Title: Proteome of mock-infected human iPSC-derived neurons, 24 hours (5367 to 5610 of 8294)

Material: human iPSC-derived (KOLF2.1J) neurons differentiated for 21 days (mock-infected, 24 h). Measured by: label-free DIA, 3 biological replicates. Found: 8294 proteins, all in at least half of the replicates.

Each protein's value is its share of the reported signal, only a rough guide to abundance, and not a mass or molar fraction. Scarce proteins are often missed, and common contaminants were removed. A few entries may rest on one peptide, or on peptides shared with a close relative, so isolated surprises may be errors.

rank,gene,accession,description,share (ppm),seen in
5367,PPP2R1B,P30154,Serine/threonine-protein phosphatase 2A 65 kDa regulatory subunit A beta isoform,7.8,3/3
5368,VSTM2L,Q96N03,V-set and transmembrane domain-containing protein 2-like protein,7.8,3/3
5369,BCAS2,O75934,Pre-mRNA-splicing factor SPF27,7.8,3/3
5370,THOC7,Q6I9Y2,THO complex subunit 7,7.8,3/3
5371,NMNAT1,Q9HAN9,Nicotinamide/nicotinic acid mononucleotide adenylyltransferase 1,7.7,3/3
5372,MIX23,Q4VC31,Protein MIX23,7.7,3/3
5373,ELFN2/ELFN1,Q5R3F8,Protein phosphatase 1 regulatory subunit 29,7.7,3/3
5374,DOC2A,Q14183,Double C2-like domain-containing protein alpha,7.7,3/3
5375,IFT122,Q9HBG6,Intraflagellar transport protein 122 homolog,7.7,3/3
5376,SERPINB8,P50452,Serpin B8,7.7,3/3
5377,HSPA1B/HSPA1L/HSPA1A,P0DMV9,Heat shock 70 kDa protein 1B,7.7,3/3
5378,ATF7IP,Q6VMQ6,Activating transcription factor 7-interacting protein 1,7.7,3/3
5379,PRCC,Q92733,Proline-rich protein PRCC,7.7,3/3
5380,NOCT,Q9UK39,Nocturnin,7.7,3/3
5381,ZC3H18,Q86VM9,Zinc finger CCCH domain-containing protein 18,7.7,3/3
5382,WAPL,Q7Z5K2,Wings apart-like protein homolog,7.7,3/3
5383,C7orf25,Q9BPX7,UPF0415 protein C7orf25,7.7,3/3
5384,ZFYVE19,Q96K21,Abscission/NoCut checkpoint regulator,7.7,3/3
5385,RAVER1,Q8IY67,Ribonucleoprotein PTB-binding 1,7.7,3/3
5386,FBXO38,Q6PIJ6,F-box only protein 38,7.7,3/3
5387,CDK2,P24941,Cyclin-dependent kinase 2,7.7,3/3
5388,FHIP1B,Q8N612,FHF complex subunit HOOK-interacting protein 1B,7.7,3/3
5389,ABCC4,O15439,ATP-binding cassette sub-family C member 4,7.7,3/3
5390,SNRPC,P09234,U1 small nuclear ribonucleoprotein C,7.7,3/3
5391,SERGEF,Q9UGK8,Secretion-regulating guanine nucleotide exchange factor,7.7,3/3
5392,STX8,Q9UNK0,Syntaxin-8,7.7,3/3
5393,GUSB,P08236,Beta-glucuronidase,7.7,3/3
5394,KIF26B/KIF26A,Q2KJY2,Kinesin-like protein KIF26B,7.6,3/3
5395,TXN2,Q99757,"Thioredoxin, mitochondrial",7.6,3/3
5396,TMED3,Q9Y3Q3,Transmembrane emp24 domain-containing protein 3,7.6,3/3
5397,RAD54L2,Q9Y4B4,Helicase ARIP4,7.6,3/3
5398,WASF2,Q9Y6W5,Actin-binding protein WASF2,7.6,3/3
5399,CASP9,P55211,Caspase-9,7.6,3/3
5400,PLPPR4,Q7Z2D5,Phospholipid phosphatase-related protein type 4,7.6,3/3
5401,NTRK1,P04629,High affinity nerve growth factor receptor,7.6,3/3
5402,SEPTIN10,Q9P0V9,Septin-10,7.6,3/3
5403,NADSYN1,Q6IA69,Glutamine-dependent NAD(+) synthetase,7.6,3/3
5404,PARVA,Q9NVD7,Alpha-parvin,7.6,3/3
5405,NECAB1,Q8N987,N-terminal EF-hand calcium-binding protein 1,7.6,3/3
5406,MSL1,Q68DK7,Male-specific lethal 1 homolog,7.6,3/3
5407,NPRL3,Q12980,GATOR1 complex protein NPRL3,7.6,3/3
5408,PRKCG,P05129,Protein kinase C gamma type,7.6,3/3
5409,GNB1L,Q9BYB4,Guanine nucleotide-binding protein subunit beta-like protein 1,7.6,3/3
5410,BRMS1L,Q5PSV4,Breast cancer metastasis-suppressor 1-like protein,7.6,3/3
5411,PIEZO2,Q9H5I5,Piezo-type mechanosensitive ion channel component 2,7.6,3/3
5412,SMARCD2,Q92925,SWI/SNF-related matrix-associated actin-dependent regulator of chromatin subfamily D member 2,7.6,3/3
5413,NDC1,Q9BTX1,Nucleoporin NDC1,7.6,3/3
5414,MBD1,Q9UIS9,Methyl-CpG-binding domain protein 1,7.6,3/3
5415,RTN2,O75298,Reticulon-2,7.6,3/3
5416,RANBP17,Q9H2T7,Ran-binding protein 17,7.6,3/3
5417,TRAF4,Q9BUZ4,TNF receptor-associated factor 4,7.6,3/3
5418,PHKA1,P46020,"Phosphorylase b kinase regulatory subunit alpha, skeletal muscle isoform",7.6,3/3
5419,ARHGEF17,Q96PE2,Rho guanine nucleotide exchange factor 17,7.5,3/3
5420,ISCU,Q9H1K1,Iron-sulfur cluster assembly enzyme ISCU,7.5,3/3
5421,GOLGA4,Q13439,Golgin subfamily A member 4,7.5,3/3
5422,ZNF316,A6NFI3,Zinc finger protein 316,7.5,3/3
5423,TOX4,O94842,TOX high mobility group box family member 4,7.5,3/3
5424,SLC25A26,Q70HW3,Mitochondrial S-adenosylmethionine carrier protein,7.5,3/3
5425,PHF21A,Q96BD5,PHD finger protein 21A,7.5,3/3
5426,TIAM1,Q13009,Rho guanine nucleotide exchange factor TIAM1,7.5,3/3
5427,SMARCAL1,Q9NZC9,SWI/SNF-related matrix-associated actin-dependent regulator of chromatin subfamily A-like protein 1,7.5,3/3
5428,NAV2,Q8IVL1,Neuron navigator 2,7.5,3/3
5429,CCP110,O43303,Centriolar coiled-coil protein of 110 kDa,7.5,3/3
5430,CCDC25,Q86WR0,Coiled-coil domain-containing protein 25,7.5,3/3
5431,EEIG2,Q5T8I3,EEIG family member 2,7.5,3/3
5432,UTP25,Q68CQ4,U3 small nucleolar RNA-associated protein 25 homolog,7.5,3/3
5433,ATP11B,Q9Y2G3,Phospholipid-transporting ATPase IF,7.5,3/3
5434,PAK1IP1,Q9NWT1,p21-activated protein kinase-interacting protein 1,7.5,3/3
5435,RNF34,Q969K3,E3 ubiquitin-protein ligase RNF34,7.5,3/3
5436,RING1,Q06587,E3 ubiquitin-protein ligase RING1,7.5,3/3
5437,MCM3AP,O60318,Germinal-center associated nuclear protein,7.5,3/3
5438,UQCRH,P07919,"Cytochrome b-c1 complex subunit 6, mitochondrial",7.5,3/3
5439,DPH1,Q9BZG8,2-(3-amino-3-carboxypropyl)histidine synthase subunit 1,7.5,3/3
5440,STK11,Q15831,Serine/threonine-protein kinase STK11,7.5,3/3
5441,NKAP,Q8N5F7,NF-kappa-B-activating protein,7.5,3/3
5442,PISD,Q9UG56,"Phosphatidylserine decarboxylase proenzyme, mitochondrial",7.5,3/3
5443,THAP4,Q8WY91,Peroxynitrite isomerase THAP4,7.5,3/3
5444,EHMT1,Q9H9B1,Histone-lysine N-methyltransferase EHMT1,7.4,3/3
5445,SEMA4F,O95754,Semaphorin-4F,7.4,3/3
5446,ZC3HAV1,Q7Z2W4,Zinc finger CCCH-type antiviral protein 1,7.4,3/3
5447,RPL26L1,Q9UNX3,Ribosomal protein uL24-like,7.4,3/3
5448,ARFIP1,P53367,Arfaptin-1,7.4,3/3
5449,PRSS35,Q8N3Z0,Inactive serine protease 35,7.4,3/3
5450,GOSR1,O95249,Golgi SNAP receptor complex member 1,7.4,3/3
5451,PIK3R2,O00459,Phosphatidylinositol 3-kinase regulatory subunit beta,7.4,3/3
5452,PARN,O95453,Poly(A)-specific ribonuclease PARN,7.4,3/3
5453,MAP3K10,Q02779,Mitogen-activated protein kinase kinase kinase 10,7.4,3/3
5454,SBK1,Q52WX2,Serine/threonine-protein kinase SBK1,7.4,3/3
5455,BMP3,P12645,Bone morphogenetic protein 3,7.4,3/3
5456,CAMKK1,Q8N5S9,Calcium/calmodulin-dependent protein kinase kinase 1,7.4,3/3
5457,INTS10,Q9NVR2,Integrator complex subunit 10,7.4,3/3
5458,INTS6,Q9UL03,Integrator complex subunit 6,7.4,3/3
5459,RIN1,Q13671,Ras and Rab interactor 1,7.4,3/3
5460,AFF4,Q9UHB7,AF4/FMR2 family member 4,7.4,3/3
5461,HPS6,Q86YV9,BLOC-2 complex member HPS6,7.4,3/3
5462,CLCN7,P51798,H(+)/Cl(-) exchange transporter 7,7.4,3/3
5463,SEMA3E,O15041,Semaphorin-3E,7.4,3/3
5464,UTRN,P46939,Utrophin,7.4,3/3
5465,SLC38A7,Q9NVC3,Sodium-coupled neutral amino acid transporter 7,7.4,3/3
5466,POLR3A,O14802,DNA-directed RNA polymerase III subunit RPC1,7.4,3/3
5467,LRFN5,Q96NI6,Leucine-rich repeat and fibronectin type-III domain-containing protein 5,7.4,3/3
5468,SORCS1,Q8WY21,VPS10 domain-containing receptor SorCS1,7.4,3/3
5469,INTS8,Q75QN2,Integrator complex subunit 8,7.4,3/3
5470,LPCAT2,Q7L5N7,Lysophosphatidylcholine acyltransferase 2,7.3,3/3
5471,SIAE,Q9HAT2,Sialate O-acetylesterase,7.3,3/3
5472,LRP1B,Q9NZR2,Low-density lipoprotein receptor-related protein 1B,7.3,3/3
5473,C6orf89,Q6UWU4,Bombesin receptor-activated protein C6orf89,7.3,3/3
5474,UNC45A,Q9H3U1,Protein unc-45 homolog A,7.3,3/3
5475,INSR,P06213,Insulin receptor,7.3,3/3
5476,INTS2,Q9H0H0,Integrator complex subunit 2,7.3,3/3
5477,PXYLP1,Q8TE99,2-phosphoxylose phosphatase 1,7.3,3/3
5478,BAG2,O95816,BAG family molecular chaperone regulator 2,7.3,3/3
5479,DOP1A,Q5JWR5,Protein DOP1A,7.3,3/3
5480,RINT1,Q6NUQ1,RAD50-interacting protein 1,7.3,3/3
5481,POMGNT1,Q8WZA1,"Protein O-linked-mannose beta-1,2-N-acetylglucosaminyltransferase 1",7.3,3/3
5482,COQ9,O75208,"Ubiquinone biosynthesis protein COQ9, mitochondrial",7.3,3/3
5483,ADGRB2/ADGRB3,O60241,Adhesion G protein-coupled receptor B2,7.3,3/3
5484,SLC16A3,O15427,Monocarboxylate transporter 4,7.3,3/3
5485,ARL6IP6,Q8N6S5,ADP-ribosylation factor-like protein 6-interacting protein 6,7.3,3/3
5486,KMT5C,Q86Y97,Histone-lysine N-methyltransferase KMT5C,7.3,3/3
5487,DNAH5/DNAH8,Q8TE73,Dynein axonemal heavy chain 5,7.3,3/3
5488,COA1,Q9GZY4,Cytochrome c oxidase assembly factor 1 homolog,7.3,3/3
5489,LIG4,P49917,DNA ligase 4,7.3,3/3
5490,FAXC,Q5TGI0,Failed axon connections homolog,7.3,3/3
5491,COX6A1,P12074,"Cytochrome c oxidase subunit 6A1, mitochondrial",7.3,3/3
5492,TRPC4/TRPC5,Q9UBN4,Short transient receptor potential channel 4,7.3,3/3
5493,CNTNAP3B/CNTNAP3/CNTNAP4,Q96NU0,Contactin-associated protein-like 3B,7.3,3/3
5494,CENPVL1/CENPVL3/CENPVL2,A0A0U1RR11,Centromere protein V-like protein 1,7.3,3/3
5495,ST8SIA3,O43173,"Alpha-N-acetylneuraminate alpha-2,8-sialyltransferase ST8SIA3",7.3,3/3
5496,DDX19B,Q9UMR2,ATP-dependent RNA helicase DDX19B,7.3,3/3
5497,GRIA2,P42262,Glutamate receptor 2,7.3,3/3
5498,LRRC8C,Q8TDW0,Volume-regulated anion channel subunit LRRC8C,7.2,2/3
5499,NOB1,Q9ULX3,RNA-binding protein NOB1,7.2,3/3
5500,BEND3,Q5T5X7,BEN domain-containing protein 3,7.2,3/3
5501,MMTAG2,Q9BU76,Multiple myeloma tumor-associated protein 2,7.2,3/3
5502,CROCC,Q5TZA2,Rootletin,7.2,3/3
5503,NMRK1,Q9NWW6,Nicotinamide riboside kinase 1,7.2,3/3
5504,CMPK2,Q5EBM0,"UMP-CMP kinase 2, mitochondrial",7.2,3/3
5505,POLRMT,O00411,"DNA-directed RNA polymerase, mitochondrial",7.2,3/3
5506,AJM1,C9J069,Apical junction component 1 homolog,7.2,3/3
5507,SGSM3,Q96HU1,Small G protein signaling modulator 3,7.2,3/3
5508,NRP2,O60462,Neuropilin-2,7.2,3/3
5509,UBQLN1,Q9UMX0,Ubiquilin-1,7.2,3/3
5510,DOLK,Q9UPQ8,Dolichol kinase,7.2,3/3
5511,SLC1A3/SLC1A6,P43003,Excitatory amino acid transporter 1,7.2,3/3
5512,GATB,O75879,"Glutamyl-tRNA(Gln) amidotransferase subunit B, mitochondrial",7.2,3/3
5513,AP4M1,O00189,AP-4 complex subunit mu-1,7.2,3/3
5514,AKAP13,Q12802,A-kinase anchor protein 13,7.2,3/3
5515,UNC5B,Q8IZJ1,Netrin receptor UNC5B,7.2,3/3
5516,GRPEL2,Q8TAA5,"GrpE protein homolog 2, mitochondrial",7.2,3/3
5517,LIG1,P18858,DNA ligase 1,7.2,3/3
5518,UQCC5,Q8WVI0,Ubiquinol-cytochrome c reductase complex assembly factor 5,7.2,3/3
5519,MUL1,Q969V5,Mitochondrial ubiquitin ligase activator of NFKB 1,7.2,3/3
5520,EPAS1,Q99814,Endothelial PAS domain-containing protein 1,7.1,3/3
5521,INTS4,Q96HW7,Integrator complex subunit 4,7.1,3/3
5522,TRAFD1,O14545,TRAF-type zinc finger domain-containing protein 1,7.1,3/3
5523,C9orf72,Q96LT7,Guanine nucleotide exchange factor C9orf72,7.1,3/3
5524,AKT2,P31751,RAC-beta serine/threonine-protein kinase,7.1,3/3
5525,STUM,Q69YW2,Protein stum homolog,7.1,3/3
5526,FNBP4,Q8N3X1,Formin-binding protein 4,7.1,3/3
5527,STX17,P56962,Syntaxin-17,7.1,3/3
5528,CCDC71,Q8IV32,Coiled-coil domain-containing protein 71,7.1,2/3
5529,NSMCE4A,Q9NXX6,Non-structural maintenance of chromosomes element 4 homolog A,7.1,3/3
5530,TMEM209,Q96SK2,Transmembrane protein 209,7.1,3/3
5531,ROCK1,Q13464,Rho-associated protein kinase 1,7.1,3/3
5532,FASTKD1,Q53R41,"FAST kinase domain-containing protein 1, mitochondrial",7.1,3/3
5533,TOP3B,O95985,DNA topoisomerase 3-beta-1,7.1,3/3
5534,LPAR2,Q9HBW0,Lysophosphatidic acid receptor 2,7.1,3/3
5535,CLYBL,Q8N0X4,"Citramalyl-CoA lyase, mitochondrial",7.1,3/3
5536,AGPAT3,Q9NRZ7,1-acyl-sn-glycerol-3-phosphate acyltransferase gamma,7.1,3/3
5537,SEMA6A,Q9H2E6,Semaphorin-6A,7.1,3/3
5538,SHFL,Q9NUL5,Shiftless antiviral inhibitor of ribosomal frameshifting protein,7.1,3/3
5539,DENND2A,Q9ULE3,DENN domain-containing protein 2A,7.1,3/3
5540,NFKB1,P19838,Nuclear factor NF-kappa-B p105 subunit,7.1,3/3
5541,ANXA3,P12429,Annexin A3,7,3/3
5542,PHF20L1,A8MW92,PHD finger protein 20-like protein 1,7,3/3
5543,NDOR1,Q9UHB4,NADPH-dependent diflavin oxidoreductase 1,7,3/3
5544,USP31,Q70CQ4,Ubiquitin carboxyl-terminal hydrolase 31,7,3/3
5545,URB2,Q14146,Unhealthy ribosome biogenesis protein 2 homolog,7,3/3
5546,RHOQ,P17081,Rho-related GTP-binding protein RhoQ,7,3/3
5547,POMT2,Q9UKY4,Protein O-mannosyl-transferase 2,7,3/3
5548,KLHL11,Q9NVR0,Kelch-like protein 11,7,3/3
5549,PAN3,Q58A45,PAN2-PAN3 deadenylation complex subunit PAN3,7,3/3
5550,TBC1D9,Q6ZT07,TBC1 domain family member 9,7,3/3
5551,C5orf22,Q49AR2,UPF0489 protein C5orf22,7,3/3
5552,TTC33,Q6PID6,Tetratricopeptide repeat protein 33,7,3/3
5553,CNKSR2,Q8WXI2,Connector enhancer of kinase suppressor of ras 2,7,3/3
5554,ZNF462,Q96JM2,Zinc finger protein 462,7,3/3
5555,FTL,P02792,Ferritin light chain,7,3/3
5556,NSG2,Q9Y328,Neuronal vesicle trafficking-associated protein 2,7,3/3
5557,DENND5B,Q6ZUT9,DENN domain-containing protein 5B,7,3/3
5558,HECA,Q9UBI9,Headcase protein homolog,7,3/3
5559,DGKQ,P52824,Diacylglycerol kinase theta,7,3/3
5560,DFFA,O00273,DNA fragmentation factor subunit alpha,7,3/3
5561,PEX3,P56589,Peroxisomal biogenesis factor 3,7,3/3
5562,C8orf33,Q9H7E9,UPF0488 protein C8orf33,7,3/3
5563,UNK,Q9C0B0,RING finger protein unkempt homolog,7,3/3
5564,PPP1R17,O96001,Protein phosphatase 1 regulatory subunit 17,7,3/3
5565,TADA2B,Q86TJ2,Transcriptional adapter 2-beta,7,3/3
5566,MLLT1,Q03111,Protein ENL,7,3/3
5567,TVP23C/TVP23B,Q96ET8,Golgi apparatus membrane protein TVP23 homolog C,7,3/3
5568,ABT1,Q9ULW3,Activator of basal transcription 1,7,3/3
5569,USP33,Q8TEY7,Ubiquitin carboxyl-terminal hydrolase 33,7,3/3
5570,KDM4A,O75164,Lysine-specific demethylase 4A,7,3/3
5571,SEC14L1,Q92503,SEC14-like protein 1,7,3/3
5572,BACC1,Q8IXM2,BPTF-associated chromatin complex component 1,7,3/3
5573,RARS2,Q5T160,"Probable arginine--tRNA ligase, mitochondrial",7,3/3
5574,TMEM143,Q96AN5,Transmembrane protein 143,7,3/3
5575,SMC4,Q9NTJ3,Structural maintenance of chromosomes protein 4,7,3/3
5576,EGFLAM,Q63HQ2,Pikachurin,7,3/3
5577,OXNAD1,Q96HP4,Oxidoreductase NAD-binding domain-containing protein 1,6.9,3/3
5578,UXS1,Q8NBZ7,UDP-glucuronic acid decarboxylase 1,6.9,3/3
5579,FGF12,P61328,Fibroblast growth factor 12,6.9,3/3
5580,ZNF318,Q5VUA4,Zinc finger protein 318,6.9,3/3
5581,KBTBD7,Q8WVZ9,Kelch repeat and BTB domain-containing protein 7,6.9,3/3
5582,MGAT2,Q10469,"Alpha-1,6-mannosyl-glycoprotein 2-beta-N-acetylglucosaminyltransferase",6.9,3/3
5583,NMNAT2,Q9BZQ4,Nicotinamide/nicotinic acid mononucleotide adenylyltransferase 2,6.9,3/3
5584,ISG20L2,Q9H9L3,Interferon-stimulated 20 kDa exonuclease-like 2,6.9,3/3
5585,NAA80,Q93015,N-alpha-acetyltransferase 80,6.9,3/3
5586,GNA14,O95837,Guanine nucleotide-binding protein subunit alpha-14,6.9,2/3
5587,TBC1D25,Q3MII6,TBC1 domain family member 25,6.9,3/3
5588,PLSCR3,Q9NRY6,Phospholipid scramblase 3,6.9,3/3
5589,PJA2,O43164,E3 ubiquitin-protein ligase Praja-2,6.9,3/3
5590,RNF5,Q99942,E3 ubiquitin-protein ligase RNF5,6.9,3/3
5591,CDK17,Q00537,Cyclin-dependent kinase 17,6.9,3/3
5592,CLP1,Q92989,Polyribonucleotide 5'-hydroxyl-kinase Clp1,6.9,3/3
5593,DGKZ,Q13574,Diacylglycerol kinase zeta,6.9,3/3
5594,URI1,O94763,Unconventional prefoldin RPB5 interactor 1,6.9,3/3
5595,AP4B1,Q9Y6B7,AP-4 complex subunit beta-1,6.9,3/3
5596,CNNM3,Q8NE01,Metal transporter CNNM3,6.9,3/3
5597,DENND1A,Q8TEH3,DENN domain-containing protein 1A,6.9,3/3
5598,ITSN2,Q9NZM3,Intersectin-2,6.9,3/3
5599,SLC6A9,P48067,Sodium- and chloride-dependent glycine transporter 1,6.9,3/3
5600,PELI1,Q96FA3,E3 ubiquitin-protein ligase pellino homolog 1,6.9,3/3
5601,CECR2,Q9BXF3,Chromatin remodeling regulator CECR2,6.9,3/3
5602,BOD1L1,Q8NFC6,Biorientation of chromosomes in cell division protein 1-like 1,6.9,3/3
5603,KAT2A,Q92830,Histone acetyltransferase KAT2A,6.9,3/3
5604,MAB21L1/MAB21L2,Q13394,Putative nucleotidyltransferase MAB21L1,6.8,3/3
5605,SMC6,Q96SB8,Structural maintenance of chromosomes protein 6,6.8,3/3
5606,AP5M1,Q9H0R1,AP-5 complex subunit mu-1,6.8,3/3
5607,PEX1,O43933,Peroxisomal ATPase PEX1,6.8,3/3
5608,ARMCX6,Q7L4S7,Protein ARMCX6,6.8,3/3
5609,LAPTM4A,Q15012,Lysosomal-associated transmembrane protein 4A,6.8,3/3
5610,AVEN,Q9NQS1,Cell death regulator Aven,6.8,3/3